**Klebsiella pneumoniae Putative alpha helical protein (ybeL)**

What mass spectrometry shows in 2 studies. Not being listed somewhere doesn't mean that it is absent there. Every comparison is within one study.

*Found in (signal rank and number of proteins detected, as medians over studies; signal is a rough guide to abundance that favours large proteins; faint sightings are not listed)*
- cultured cells: rank 820 of 1900 (2 studies, 640 to 1000)

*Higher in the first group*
- PaDBS1R1-sensitive Klebsiella pneumoniae grown in LB medium; PaDBS1R1 (5.8 µmol/L) vs untreated, in sensitive strain: 1.7× (n=3)

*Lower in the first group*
- PaDBS1R1-resistant Klebsiella pneumoniae grown in LB medium vs PaDBS1R1-sensitive Klebsiella pneumoniae grown in LB medium; resistant vs sensitive strain, both grown with 5.8 µmol/L PaDBS1R1: 2.1× (n=3)